== Small polar metabolites in feces of germ-free mice colonized with Bacteroides acidifaciens ==

Adult germ-free C57BL/6 mice were given Bacteroides acidifaciens, a common mouse gut Bacteroidales species, by intragastric gavage, and their feces were profiled by capillary electrophoresis time-of-flight mass spectrometry. The work asked which gut microbes give adult mice colonization resistance against enteric pathogens, a protection that neonates lack.

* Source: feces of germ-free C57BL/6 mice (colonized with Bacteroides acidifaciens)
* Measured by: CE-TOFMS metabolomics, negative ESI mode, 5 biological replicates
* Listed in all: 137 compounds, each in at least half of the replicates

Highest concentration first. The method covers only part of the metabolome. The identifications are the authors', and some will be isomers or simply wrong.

Glutamic acid; Allantoin; Lysine; Indole-3-acetaldehyde; Taurine; Aspartic acid; Proline; Choline; Arginine; Creatinine; Alanine; Serine; Glycine; Valine; Glutamine; Tyrosine; 5-Hydroxyindoleacetic acid; Creatine.
Phenylalanine; Leucine; Uridine; Histidine; Hydroxyproline; Xanthine; Thymidine; Thymine; Methionine; Urocanic acid; Isoleucine; Tryptophan; Proline betaine; Mannosamine; Guanidoacetic acid; Ornithine; Inosine; Methionine sulfoxide.
Betaine; 1-Methylnicotinamide; 4-Guanidinobutanoic acid; Diethanolamine; Citrulline; Uracil; ADMA; Glucosamine; N-Acetylglucosamine; N6,N6,N6-Trimethyllysine; Adenine; Pipecolic acid; Indole-3-acetamide; Guanine; Nicotinamide; Ophthalmic acid; Argininosuccinic acid; Glycerophosphocholine.
Carnitine; Gly-Leu; Trigonelline; N-Acetylhistidine; N-Acetylvaline; Indole-3-acetic acid; 5-Hydroxylysine; Spermidine; Homoserine; Betaine aldehyde; 7-Methylguanine; Hypotaurine; Riboflavin; GABA; Ala-Ala; Putrescine; N6-Acetyllysine; Hypoxanthine.
S-Adenosylmethionine; O-Succinylhomoserine; O-Acetylserine; Guanosine; beta-Alanine; N1-Acetylspermidine; 1-Methyladenosine; Cystathionine; Gly-Gly; 3-Methylguanine; Cytosine; Adenosine; 2-Aminoadipic acid; alpha-Methylserine; SDMA; Dimethylglycine; 5-Methyl-2'-deoxycytidine; Cytidine.
Methylguanidine; Pyridoxal; 3-Amino-1,2-propanediol; Guanidinosuccinic acid; Betonicine; Imidazolelactic acid; Saccharopine; Glucosaminic acid; Thiamine monophosphate; CAR 2:0; Deoxycytidine; Imidazoleacetic acid; Glu-Glu; Cyclohexylamine; Agmatine; 1-Amino-2-propanol; 3-Methylhistidine; Xanthosine.
Serotonin; Norepinephrine; 3-Aminoisobutyric acid; 5-Aminolevulinic acid; Thiamine; gamma-Butyrobetaine; Trimethylamine N-oxide; 1-Methylhistamine; 5'-Methylthioadenosine; N8-Acetylspermidine; DOPA; Ectoine; Pyridoxamine; N-Acetylhistamine; 1,3-Diaminopropane; S-Adenosylhomocysteine; N-alpha,N-alpha-Dimethylhistidine; Tyramine.
1-Aminocyclopropanecarboxylic acid; 2-Aminophenol; 5-Methylcytosine; 4-Hydroxymethylimidazole; Histidinol; Pyridoxine; Acetylcholine; Carnosine; Dopamine; Histamine; Spermine.

Glutamic acid dominates, followed by allantoin, lysine, indole-3-acetaldehyde and taurine. Taurine can be released from taurine-conjugated bile acids by bacterial bile salt hydrolases, an activity common in Bacteroides.